## Arabidopsis thaliana BAG1 (BAG family molecular chaperone regulator 1)

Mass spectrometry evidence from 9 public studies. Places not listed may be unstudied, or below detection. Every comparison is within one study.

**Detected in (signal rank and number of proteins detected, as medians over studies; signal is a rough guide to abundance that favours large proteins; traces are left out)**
- seedling [no. 2600 of 5400 (2 studies, 2000 to 3200)]
- leaf epidermis (Arabidopsis thaliana with Fusarium graminearum) [no. 2200 of 3600 (1 study)]
- seed [no. 4600 of 7800 (1 study)]
- whole plant [no. 6000 of 10000 (1 study)]

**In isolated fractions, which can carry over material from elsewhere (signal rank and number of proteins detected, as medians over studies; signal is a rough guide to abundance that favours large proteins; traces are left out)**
- cultured cells, clathrin-coated vesicles [no. 600 of 3400 (1 study)]
- root, plasma membrane [no. 760 of 4800 (1 study)]

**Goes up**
- 24 h white light vs 0 h (etiolated) — whole seedlings of Arabidopsis thaliana Col-0 grown 3 days in the dark — 1.8× (n=3)
- 96 h white light vs 0 h (etiolated) — whole seedlings of Arabidopsis thaliana Col-0 grown 3 days in the dark — 1.7× (n=3)

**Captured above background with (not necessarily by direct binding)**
- RPL18 pull-down vs Col-0 control — immunoprecipitates from total extracts of Arabidopsis thaliana seedlings — quantified only in RPL18 IP (n=2)